Title: gcd10 – tRNA (adenine(58)-N(1))-methyltransferase non-catalytic subunit trm6 in Schizosaccharomyces pombe

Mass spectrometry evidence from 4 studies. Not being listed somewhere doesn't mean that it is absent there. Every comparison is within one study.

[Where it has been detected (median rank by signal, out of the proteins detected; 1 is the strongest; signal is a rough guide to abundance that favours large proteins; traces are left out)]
• cultured cells [rank 1500 of 2400 (3 studies, 1300 to 1800)]

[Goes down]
• phosphate-free medium for 4 h vs before starvation [Schizosaccharomyces pombe whole-cell lysates]: 1.5x
• phosphate-free medium for 8 h vs before starvation [Schizosaccharomyces pombe whole-cell lysates]: 1.8x
• phosphate-free medium for 12 h vs before starvation [Schizosaccharomyces pombe whole-cell lysates]: 1.7x
• phosphate-free medium for 24 h vs before starvation [Schizosaccharomyces pombe whole-cell lysates]: 1.5x